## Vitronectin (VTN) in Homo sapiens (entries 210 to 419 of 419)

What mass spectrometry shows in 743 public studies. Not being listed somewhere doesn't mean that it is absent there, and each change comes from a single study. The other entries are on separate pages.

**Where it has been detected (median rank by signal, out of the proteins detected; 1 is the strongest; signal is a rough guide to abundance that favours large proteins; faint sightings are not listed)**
- dorsal subventricular zone; no. 480 of 770 (1 study)
- seminal plasma; no. 500 of 780 (1 study)
- lateral ganglionic eminence; no. 500 of 770 (1 study)
- lung airway cells; no. 720 of 1500 (1 study)
- skeletal muscle fibers; no. 790 of 1800 (5 studies, 600 to 1200)
- pancreatic tumor epithelium; no. 1100 of 3200 (1 study)
- type 1 skeletal muscle fibers; no. 820 of 1900 (1 study)
- skin tumor; no. 1500 of 6500 (1 study)
- gastric tumor tissue; no. 760 of 1500 (1 study)
- Purkinje cells; no. 1200 of 3400 (1 study)
- type 2 skeletal muscle fibers; no. 870 of 1900 (1 study)
- leukocytes; no. 590 of 880 (1 study)
- breast lobules; no. 610 of 900 (1 study)
- olfactory bulb; no. 1300 of 3300 (1 study)
- soleus muscle; no. 1500 of 4700 (2 studies, 700 to 2300)
- sperm; no. 1200 of 3100 (4 studies, 850 to 1400)
- glioblastoma tumor; no. 1300 of 3100 (1 study)
- liver microtissues; no. 850 of 1300 (1 study)
- blood neutrophils; no. 1400 of 3500 (4 studies, 590 to 3200)
- Huh7 cells (Homo sapiens with Severe acute respiratory syndrome coronavirus 2); no. 1600 of 4200 (1 study)
- epidermis; no. 910 of 1400 (2 studies, 310 to 1500)
- proximal colon; no. 960 of 1600 (1 study)
- pancreatic islets; no. 1700 of 4700 (3 studies, 760 to 1900)
- duodenum; no. 950 of 1500 (1 study)
- distal colon; no. 990 of 1600 (1 study)
- small airway; no. 1300 of 2600 (1 study)
- terminal ileum; no. 1000 of 1500 (1 study)
- ascending colon; no. 1200 of 2300 (1 study)
- CD34+ bone marrow cells; no. 1700 of 4100 (1 study)
- honeycomb cyst airway; no. 1600 of 3500 (1 study)
- acute myeloid leukemia cells; no. 1800 of 4300 (1 study)
- cerebral cortex; no. 2000 of 5500 (4 studies, 570 to 3100)
- peripheral blood mononuclear cells; no. 2200 of 6300 (3 studies, 1100 to 3300)
- frontal cortex; no. 2200 of 5500 (2 studies, 1900 to 2500)
- bone marrow plasma cells; no. 2100 of 4900 (2 studies, 1900 to 2300)
- CA1 region of hippocampus; no. 2300 of 5300 (1 study)
- frontal lobe; no. 1700 of 3000 (1 study)
- retina; no. 2100 of 4100 (2 studies, 1300 to 3000)
- T cells; no. 2500 of 5100 (1 study)
- brainstem; no. 2200 of 4000 (1 study)
- cerebellum; no. 2100 of 3700 (1 study)
- neutrophils; no. 2000 of 2900 (1 study)
- motor cortex; no. 2100 of 3000 (1 study)
- substantia nigra; no. 2700 of 5000 (2 studies, 2600 to 2900)
- hippocampus; no. 2500 of 4200 (1 study)
- jejunal enterocytes; no. 3100 of 6200 (1 study)
- hepatic stellate cells; no. 3300 of 6400 (1 study)
- memory T cells; no. 3100 of 5500 (1 study)
- perirhinal cortex; no. 3000 of 4900 (1 study)
- mobilized peripheral blood CD34+ cells; no. 4000 of 8300 (1 study)
- endometrium; no. 2800 of 4000 (1 study)
- prefrontal cortex; no. 4200 of 8500 (1 study)
- white matter; no. 3900 of 6900 (1 study)
- leukemic stem/progenitor cells; no. 4200 of 7800 (1 study)
- liver sinusoidal endothelial cells; no. 4200 of 6800 (1 study)
- mesenchymal stem cells; no. 4500 of 7500 (1 study)

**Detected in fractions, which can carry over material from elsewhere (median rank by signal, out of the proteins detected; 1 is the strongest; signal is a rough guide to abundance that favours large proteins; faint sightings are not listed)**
- amniotic fluid, extracellular vesicles; no. 10 of 3400 (3 studies, 8 to 14)
- lung, extracellular vesicles; no. 8 of 1800 (1 study)
- lung, insoluble fraction; no. 11 of 1400 (1 study)
- blood serum, pH 11 aqueous phase fraction; no. 4 of 180 (1 study)
- blood plasma, bead-enriched proteins; no. 8 of 240 (1 study)
- bone marrow, extracellular vesicles; no. 19 of 950 (1 study)
- ascites, extracellular vesicles; no. 25 of 1600 (2 studies, 4 to 46)
- aortic valve, extracellular vesicles; no. 19 of 900 (1 study)
- aortic valve, core matrisome extract; no. 20 of 740 (1 study)
- wound fluid, peptide fraction (<30 kDa filtrate); no. 22 of 840 (1 study)
- musculoskeletal amyloidoma, Congo red-positive regions; no. 14 of 260 (1 study)
- cerebrospinal fluid, bead-enriched fraction; no. 28 of 880 (1 study)
- breast adipose tissue, extracellular vesicles; no. 46 of 2300 (1 study)
- amniotic fluid, depleted of abundant proteins (Homo sapiens with Human cytomegalovirus); no. 30 of 960 (1 study)
- blood serum, depleted of abundant proteins; no. 20 of 430 (20 studies, middle half 12 to 29)
- aorta, anion exchange early peak; no. 35 of 1200 (1 study)
- cerebrospinal fluid, extracellular vesicles; no. 37 of 1300 (1 study)
- aorta, anion exchange late peak; no. 37 of 1200 (1 study)
- blood plasma, depleted of abundant proteins (Homo sapiens with Salmonella enterica); no. 21 of 350 (1 study)
- blood plasma, depleted of abundant proteins; no. 24 of 450 (43 studies, middle half 17 to 30)
- glomerulus, extracellular matrix-enriched fraction; no. 38 of 1100 (1 study)
- carotid atherosclerotic plaque, extracellular vesicles; no. 37 of 980 (2 studies, 25 to 49)
- cord blood plasma, depleted of abundant proteins; no. 15 of 140 (1 study)
- pericardial fluid, depleted of abundant proteins; no. 26 of 380 (1 study)
- retina, extracellular vesicles; no. 48 of 1300 (1 study)
- palmar fascia, decellularized extracellular matrix; no. 29 of 430 (1 study)
- kidney tubulointerstitium, extracellular matrix-enriched fraction; no. 57 of 1500 (1 study)
- seminal plasma, extracellular vesicles; no. 39 of 720 (1 study)
- lung, extracellular matrix; no. 26 of 320 (1 study)
- skin, amyloid fibril extract; no. 63 of 1900 (1 study)
- lung scaffold, decellularized extracellular matrix; no. 33 of 480 (1 study)
- HepG2 cells, culture medium; no. 51 of 1100 (1 study)
- ascites, depleted of abundant proteins; no. 31 of 420 (1 study)
- synovial fluid, depleted of abundant proteins; no. 29 of 350 (1 study)
- blood serum, pH 11 detergent phase fraction; no. 21 of 160 (1 study)
- blood serum, extracellular vesicles; no. 41 of 580 (2 studies, 36 to 46)
- atherosclerotic plaque, culture medium; no. 38 of 470 (1 study)
- blood plasma, extracellular vesicles; no. 55 of 740 (16 studies, middle half 31 to 100)
- aorta, whole extract; no. 79 of 1200 (1 study)
- kidney machine perfusate, depleted of abundant proteins; no. 56 of 600 (1 study)
- blood serum, extracellular vesicles (Homo sapiens with Mycobacterium tuberculosis); no. 46 of 390 (1 study)
- palmar fascia, culture medium; no. 32 of 140 (1 study)
- blood plasma, extracellular vesicles (Homo sapiens with Leishmania infantum); no. 48 of 300 (1 study)
- aorta, heparin cation exchange peak; no. 130 of 1900 (1 study)
- vitreous humor, depleted of abundant proteins; no. 43 of 210 (1 study)
- blood plasma, HDL; no. 42 of 200 (1 study)
- placenta, extracellular matrix; no. 100 of 1100 (1 study)
- blood plasma, perchloric acid-soluble fraction; no. 81 of 660 (1 study)
- platelets, secretome; no. 140 of 1900 (1 study)
- ovary, extracellular matrix-enriched fraction; no. 48 of 220 (1 study)
- blood, depleted of abundant proteins; no. 90 of 710 (1 study)
- blood plasma, extracellular vesicles (Homo sapiens with Mycobacterium tuberculosis); no. 41 of 140 (1 study)
- aqueous humor, depleted of abundant proteins; no. 82 of 530 (1 study)
- skin, soluble ECM extract; no. 100 of 700 (1 study)
- liver, microsomes; no. 240 of 3800 (1 study)
- primary hepatocytes, culture medium; no. 120 of 870 (1 study)
- cerebrospinal fluid, depleted of abundant proteins; no. 110 of 730 (4 studies, 69 to 120)
- breast, extracellular matrix; no. 99 of 540 (1 study)
- brain tumor, extracellular matrix; no. 80 of 340 (1 study)
- dental calculus, insoluble fraction (microbial community with Homo sapiens); no. 79 of 290 (1 study)
- liver, RIPA-insoluble fraction; no. 180 of 1600 (1 study)
- urine, extracellular vesicles; no. 160 of 1100 (11 studies, middle half 94 to 170)
- hemodialysis filter membrane eluate, eluate; no. 150 of 1000 (1 study)
- leukocyte- and platelet-rich fibrin, culture medium; no. 140 of 900 (1 study)
- brain microvessels, microvessels; no. 200 of 1600 (1 study)
- ascites, soluble fraction; no. 100 of 380 (1 study)
- adipocytes, extracellular vesicles; no. 160 of 920 (1 study)
- salivary pellicle, 3-min pellicle; no. 110 of 440 (1 study)
- bronchoalveolar lavage fluid, depleted of abundant proteins; no. 220 of 1700 (1 study)
- dermis, salt-extractable matrix; no. 140 of 640 (1 study)
- CD138+ myeloma plasma cells, cell surface; no. 140 of 510 (1 study)
- lung, soluble fraction; no. 340 of 2300 (1 study)
- liver, low-speed pellet; no. 440 of 3600 (1 study)
- skin, cellular extract; no. 290 of 1500 (1 study)
- saliva, extracellular vesicles; no. 230 of 900 (2 studies, 160 to 310)
- appendix, lysosome-enriched fraction; no. 370 of 2100 (1 study)
- endometrial tumor, extracellular vesicles; no. 250 of 900 (1 study)
- retinal pigment epithelium, mitochondria-enriched fraction; no. 630 of 4100 (1 study)
- glomerulus, cellular fraction; no. 480 of 2300 (1 study)
- plasma cells, cell surface; no. 600 of 3500 (1 study)
- retina, RIPA buffer extract; no. 750 of 4600 (1 study)
- kidney tubulointerstitium, cellular fraction; no. 500 of 2000 (1 study)
- cerebral cortex, microvessels; no. 950 of 6100 (1 study)
- retina, lysis buffer extract; no. 970 of 4400 (1 study)
- metastatic melanoma tissue, extracellular vesicles; no. 1200 of 6000 (1 study)

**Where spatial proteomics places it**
- mitochondrion (UniProt gives secreted and extracellular space); NCI-H1568 cells, NCI-H1975 cells
- endoplasmic reticulum (UniProt gives secreted and extracellular space); A549 cells

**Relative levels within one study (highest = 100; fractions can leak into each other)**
- dermis 100, subcutis 38, stratum corneum 27, epidermis 15
- lateral ganglionic eminence 100, dorsal subventricular zone 61, spinal cord 58, cerebral cortex 57, down to cerebellar white matter 44
- skull 100, pelvis 26, vertebra 26
- stromal vascular fraction 100, white adipose tissue 37, adipocytes 7
- gastric tumor stroma 100, gastric tumor tissue immune cells 88, gastric tumor tissue 3
- fractions of aorta: anion exchange early peak 100, anion exchange late peak 61, whole extract 27
- fractions of aorta: anion exchange late peak 100, whole extract 49, heparin cation exchange peak 42

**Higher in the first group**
- aortic valve tissue from human patients | severe calcific aortic stenosis vs non-stenotic controls | 1.8-fold (n=9)
- cerebrospinal fluid from human patients | subarachnoid hemorrhage vs control | 1.9-fold (n=4)
- colorectal carcinoma tissue vs colorectal adenoma tissue | colorectal cancer vs adenoma | 2.1-fold (n=30)
- purified Chlamydia trachomatis L2 elementary bodies after incubation with human serum | normal human serum vs heat-inactivated human serum | 2.8-fold (n=3)
- pan-cytokeratin-positive keratinocytes laser-microdissected from FFPE skin biopsies of people | toxic epidermal necrolysis vs healthy skin | 7.6-fold (n=5)
- esophageal epithelial biopsies from adults | eosinophilic esophagitis vs healthy control | 1.7-fold (n=10)
- differentiated human HepaRG hepatocyte-like cells | high-dose deoxynivalenol vs DMSO vehicle | 3-fold (n=4)
- 3D spheroids of primary human hepatocytes | two weeks vs one week in culture, untreated | 2.6-fold (n=3)
- human HepG2 cells | simvastatin (25 µM, 48 h) vs vehicle control | 6.6-fold (n=3, technical repeats)
- human jejunal enteroids derived from adult stem cells | apical-out suspension culture vs Matrigel culture, both in differentiation medium for 6 days | 4.4-fold (n=4)
- formalin-fixed paraffin-embedded kidney explant tissue from humans | diabetic kidney disease vs non-diseased kidney | 2.5-fold (n=5)
- formalin-fixed paraffin-embedded pancreas tissue from people | acinar cell carcinoma vs normal | 2.9-fold (n=9)
- formalin-fixed paraffin-embedded pancreas tissue from people | pancreatoblastoma vs normal | 3-fold (n=9)
- formalin-fixed paraffin-embedded pancreas tissue from people | pancreatic ductal adenocarcinoma vs normal | 4.7-fold (n=9)
- laser-microdissected cells from formalin-fixed prostate tissue of a patient with signet ring cell carcinoma | signet ring carcinoma cells vs non-cancerous epithelial cells | 19-fold (n=3)
- urine of adult people | CKD stage 5 vs healthy controls | 7.7-fold (n=6)
- urine of adult people | CKD stage 5 vs CKD stage 1 | 7.1-fold (n=9)
- urine of adult people | pulmonary tuberculosis vs lung cancer | 1.9-fold (n=15)
- urine of people in living kidney transplantation | recipients 4 weeks after transplantation vs donors before transplantation | 1.8-fold (n=23)
- tissue-engineered human veins | reconditioning with whole blood vs decellularized | 4.6-fold (n=15)
- decalcified lumbar vertebral cancellous bone from human cadavers | osteoblastic vs osteolytic prostate cancer bone metastasis | 1.7-fold (n=14)
- vitreous humor of patients undergoing vitrectomy, depleted of abundant proteins | proliferative diabetic retinopathy vs idiopathic epiretinal membrane | 2.1-fold (n=4)
- vitreous humor of patients undergoing vitrectomy, depleted of abundant proteins | proliferative diabetic retinopathy vs age-related macular degeneration | 1.6-fold (n=3)

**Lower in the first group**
- adrenal gland tissue from children | adrenocortical tumour vs normal adrenal tissue | 1.9-fold (n=32)
- extracellular vesicles isolated from human blood plasma | severe vs mild COVID-19 | 1.6-fold (n=8)
- serum from mothers in a mother-infant cohort | 3 months postpartum vs third trimester of pregnancy | 2-fold (n=22)
- surgically resected breast tissue from patients with triple-negative breast cancer | triple-negative breast tumor vs matched adjacent non-tumor tissue | 3.4-fold (n=9)
- human carotid artery tissue | complicated lesion vs atheromatous plaque | 3.6-fold (n=5)
- human palmar fascia tissue explants | Dupuytren's cord vs normal palmar fascia | 7.9-fold (n=4)
- human palmar fascia tissue explants | Dupuytren's nodule vs normal palmar fascia | 13-fold (n=4)
- skin tape strips from adults with moderate-to-severe atopic dermatitis, abrocitinib arm | abrocitinib 4 weeks vs before treatment, lesional skin | 2.7-fold (n=11)

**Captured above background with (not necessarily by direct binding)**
- pooled human plasma affinity-enriched on Strep-Tactin resin with a tagged bait | streptolysin O pull-down vs C5a peptidase pull-down, 50% plasma | 2.3-fold (n=3, technical repeats)
- human serum proteins bound to EndoTAG-1 liposomes | UV photo-crosslinked vs non-crosslinked | 7.2-fold (n=6, technical repeats)
- human cerebrospinal fluid peptides in the flow-through of mixed-mode anion exchange glycopeptide enrichment | nanoparticle set A enrichment vs no nanoparticles | 6.8-fold (n=2)
- lung tumor tissue of non-small cell lung cancer patients | probe-labelled vs no-probe control, in tumor tissue | 2.6-fold (n=10)

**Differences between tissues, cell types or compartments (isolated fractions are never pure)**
- Homo sapiens extracellular vesicles | adipocyte-fraction EVs vs stromal vascular fraction EVs | 4.3-fold higher (n=11)
- Homo sapiens | primary adipocytes vs stromal vascular fraction | 13-fold lower (n=7)
- guanidine-HCl extracts of thoracic aortic aneurysm tissue from patients | anion exchange late peak vs protein extract | 2.1-fold higher (n=4)
- guanidine-HCl extracts of thoracic aortic aneurysm tissue from patients | anion exchange early peak vs protein extract | 3.7-fold higher (n=3)
- guanidine-HCl extracts of thoracic aortic aneurysm tissue from patients | anion exchange late peak vs early peak | 1.5-fold lower (n=3)
- Homo sapiens ascites | EV-rich SEC fraction vs bulk protein SEC fraction | 1.9-fold higher (n=12)
- Homo sapiens blood plasma | extracellular vesicles vs neat plasma | 2.4-fold lower (n=2, technical repeats)
- Homo sapiens blood serum | IgA1 immune complex fraction vs monomeric IgA1 fraction | 21-fold higher (n=11)
- Homo sapiens blood serum | polymeric IgA1 fraction vs monomeric IgA1 fraction | 9.7-fold higher (n=9)
- extracellular vesicles isolated by density gradient from postmortem brain tissue of individuals with Alzheimer's disease | density fraction 7 (mitochondria-enriched EVs) vs fraction 4 (endo-lysosomal-enriched EVs) | 1.9-fold higher (n=8)
- extracellular vesicles isolated by density gradient from postmortem brain tissue of individuals with Alzheimer's disease | density fraction 8 vs fraction 1 | 4.7-fold higher (n=5)
- Homo sapiens cerebrospinal fluid | extracellular vesicles vs input CSF | 2.6-fold higher (n=2, technical repeats)
- Homo sapiens | tumor cell regions vs cancer-associated fibroblast regions | 30-fold lower (n=3)
- FFPE IDH-wild-type glioblastoma tissue sections | red HAVOC partition vs bulk section | 3.7-fold lower (n=3)
- FFPE IDH-wild-type glioblastoma tissue sections | yellow vs red HAVOC partition | 2.4-fold higher (n=3)
- Homo sapiens | hepatic stellate cells vs hepatocytes | 110-fold lower (n=3)
- Homo sapiens | liver sinusoidal endothelial cells vs hepatocytes | 71-fold lower (n=3)
- laser-microdissected formalin-fixed paraffin-embedded lung sections from people with idiopathic pulmonary fibrosis | blood vessels vs alveoli | 11-fold higher (n=3)
- Homo sapiens | stroma vs tumor epithelium | 9.1-fold higher (n=15)
- Homo sapiens | red blood cells vs dermal interstitial fluid | 440-fold lower (n=5)
- Homo sapiens | skull vs pelvis | 3.7-fold higher (n=15)
- Homo sapiens | skull vs vertebra | 3.9-fold higher (n=15)
- Homo sapiens | subacromial bursa vs supraspinatus tendon | 3.7-fold lower (n=7)
- Homo sapiens | synovial fluid vs blood plasma | 1.6-fold lower (n=9)
- Homo sapiens | whole adipose tissue vs stromal vascular fraction | 2.5-fold lower (n=7)